# Jon65Aiv – Jonah 65Aiv in Drosophila melanogaster

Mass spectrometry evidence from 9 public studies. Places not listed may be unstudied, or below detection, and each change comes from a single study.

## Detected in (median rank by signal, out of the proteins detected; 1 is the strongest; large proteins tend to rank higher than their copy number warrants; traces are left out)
  prepupa | rank 330 of 6900 (1 study)
  midgut | rank 200 of 1400 (3 studies, 110 to 500)
  larva | rank 1100 of 5100 (2 studies, 28 to 2100)
  whole body | rank 1700 of 4900 (2 studies, 1500 to 1900)

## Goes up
  salm knockdown vs wild type — indirect flight muscles of adult Drosophila melanogaster — 2.4-fold (n=2)

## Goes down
  P. entomophila infection (6 h) vs uninfected — dissected guts of adult male Drosophila melanogaster — 5.9-fold (n=5)
  P. entomophila infection (16 h) vs uninfected — dissected guts of adult male Drosophila melanogaster — 31-fold (n=5)
  P. entomophila infection (16 h) vs uninfected — dissected guts of adult female Drosophila melanogaster — 44-fold (n=5)
  0 h RPF vs -4 h RPF — midguts of w1118 Drosophila melanogaster animals — 2.2-fold (n=4)
  +2 h RPF vs 0 h RPF — midguts of w1118 Drosophila melanogaster animals — 1.5-fold (n=4)